== TPM4 Tropomyosin 4 in Chlorocebus sabaeus ==

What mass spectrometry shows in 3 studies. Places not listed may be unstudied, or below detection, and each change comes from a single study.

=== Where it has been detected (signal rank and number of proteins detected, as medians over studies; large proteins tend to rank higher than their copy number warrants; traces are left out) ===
COS-7 cells  no. 600 of 7900 (1 study)
Vero E6 cells  no. 610 of 5100 (2 studies, 540 to 670)
Vero E6 cells (Chlorocebus sabaeus with Severe acute respiratory syndrome coronavirus 2)  no. 740 of 5200 (2 studies, 560 to 930)